## Ras-related C3 botulinum toxin substrate 3 (Rac3) in Mus musculus

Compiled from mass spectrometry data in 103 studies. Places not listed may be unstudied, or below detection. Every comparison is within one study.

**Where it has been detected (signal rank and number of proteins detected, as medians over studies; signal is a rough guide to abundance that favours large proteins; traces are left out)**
colon (Mus musculus with Citrobacter rodentium) — no. 240 of 4700 (1 study)
hippocampal neurons — no. 570 of 8000 (1 study)
granulosa cells — no. 470 of 3200 (1 study)
hypothalamus — no. 750 of 6300 (3 studies, 380 to 1600)
primary neurons — no. 950 of 9200 (1 study)
cone photoreceptors — no. 480 of 1100 (1 study)
amniotic fluid — no. 370 of 530 (1 study)
late 2-cell embryo — no. 1200 of 5200 (2 studies, 1100 to 1300)
quadriceps muscle — no. 1100 of 3100 (1 study)
cerebral cortex — no. 1500 of 5800 (6 studies, 160 to 5800)
cortical neurons — no. 1400 of 4900 (5 studies, 150 to 3100)
nucleus accumbens — no. 1400 of 5400 (1 study)
late 1-cell embryo — no. 1400 of 5200 (2 studies, 1200 to 1600)
MII oocytes — no. 1600 of 5200 (2 studies, 1400 to 1800)
hippocampus — no. 1600 of 5200 (16 studies, middle half 1000 to 2400)
frontal cortex — no. 1800 of 5400 (2 studies, 1700 to 2000)
hippocampal graft (Homo sapiens with Mus musculus) — no. 2300 of 7600 (1 study)
striatum — no. 2000 of 6100 (6 studies, 100 to 5800)
brainstem — no. 2000 of 5000 (2 studies, 770 to 3200)
brain — no. 2300 of 6000 (21 studies, middle half 1500 to 3500)
embryonic cerebral cortex — no. 2300 of 6200 (2 studies, 1800 to 2800)
mixed forebrain culture — no. 1700 of 3300 (1 study)
bone marrow-derived macrophages — no. 2400 of 6400 (2 studies, 490 to 4400)
cortical cultures — no. 2000 of 4200 (1 study)
cortical cultures (Mus musculus with Human alphaherpesvirus 1) — no. 2000 of 4100 (1 study)
thoracic aorta — no. 2800 of 7900 (1 study)
cultured hippocampal neurons — no. 2300 of 4400 (1 study)
cortico-hippocampal neurons — no. 2200 of 3800 (1 study)
retina — no. 3000 of 6500 (4 studies, 870 to 4700)
microglia — no. 3100 of 6700 (4 studies, 2400 to 5700)
lung — no. 3500 of 8200 (4 studies, 2700 to 5600)
cortical neurons (Mus musculus with West Nile virus) — no. 2700 of 4800 (1 study)
corpus callosum — no. 2900 of 5100 (2 studies, 2600 to 3200)
sciatic nerve — no. 3600 of 7000 (3 studies, 3200 to 4800)
cortex — no. 2800 of 4200 (1 study)
calvarial osteoblasts — no. 3300 of 4800 (1 study)
dorsal root ganglion — no. 4900 of 8800 (2 studies, 4500 to 5200)
cortical astrocytes — no. 4500 of 6500 (1 study)

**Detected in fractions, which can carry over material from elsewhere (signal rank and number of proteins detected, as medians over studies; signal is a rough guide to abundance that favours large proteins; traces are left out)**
cerebral cortex, synaptosomes — no. 170 of 8100 (1 study)
hippocampus, cytosol — no. 200 of 7800 (1 study)
cerebral cortex, cytosol — no. 220 of 8200 (1 study)
cultured cancer cell lines, extracellular vesicles — no. 110 of 1400 (1 study)
inferior colliculus, synaptosome-enriched P2 fraction — no. 220 of 4700 (1 study)
striatum, synaptosomes — no. 390 of 7800 (1 study)
cerebral cortex, synaptic fraction — no. 200 of 1700 (1 study)
cortical neuron neurites, neurites — no. 350 of 4500 (1 study)
frontal cortex, synaptosomes — no. 400 of 3100 (1 study)
brain, extracellular vesicles — no. 560 of 3700 (1 study)
cortical neuron soma, soma — no. 810 of 5800 (1 study)
brain, myelin — no. 460 of 1600 (1 study)
brown adipose tissue, mitochondria — no. 950 of 4300 (1 study)

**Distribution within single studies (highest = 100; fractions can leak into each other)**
brain 100, kidney 25, liver 1
late 2-cell embryo 100, 4-cell embryo 99, late 1-cell embryo 78, 8-cell embryo 76, down to blastocyst 24
brain 100, liver 25, kidney 21
dorsal spinal cord 100, sciatic nerve 79, dorsal root ganglion 59, paw skin 22
tectum 100, hippocampus 90, striatum 87, frontal cortex 83, down to cerebellum 32

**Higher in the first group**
oocytes isolated from mouse ovaries | postnatal day 5 vs day 2 | 3.6-fold (n=6)
sciatic nerve of C57BL/6J mice | 14-week-old vs 4-week-old females | 1.5-fold (n=3)

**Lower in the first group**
brain of C57BL/6J mice | 4 weeks vs 1 week of age | 2.1-fold (n=9)
CD11b-positive microglia isolated from cerebrum of mice | APP NL-G-F knock-in vs wild type, 12 months old | 2.2-fold (n=3)

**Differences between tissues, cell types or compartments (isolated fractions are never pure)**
Mus musculus | isolated brain endothelial cells vs full brain tissue | quantified only in Full brain (n=4)
Mus musculus | cerebellum vs frontal cortex | 2.5-fold lower (n=8)
Mus musculus | dorsal spinal cord vs dorsal root ganglia | 1.7-fold higher (n=6)
Mus musculus | kidney vs brain | 4.1-fold lower (n=2)
Mus musculus | kidney vs brain | 4.8-fold lower (n=2)
Mus musculus | liver vs brain | 70-fold lower (n=2)
Mus musculus | liver vs brain | 4.1-fold lower (n=2)